Emiliania huxleyi Uncharacterized protein (EMIHUDRAFT_450657)

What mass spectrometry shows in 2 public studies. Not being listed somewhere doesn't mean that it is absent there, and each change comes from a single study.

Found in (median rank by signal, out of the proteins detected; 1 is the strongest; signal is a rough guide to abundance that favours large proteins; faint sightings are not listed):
* cultured cells	no. 730 of 2300 (2 studies, 180 to 1300)

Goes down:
* 100 nM HHQ vs DMSO control — Emiliania huxleyi cultures — 2-fold (n=4)
* 100 ng/ml HHQ vs DMSO vehicle control — axenic Emiliania huxleyi CCMP2090 cultures — 1.7-fold (n=4)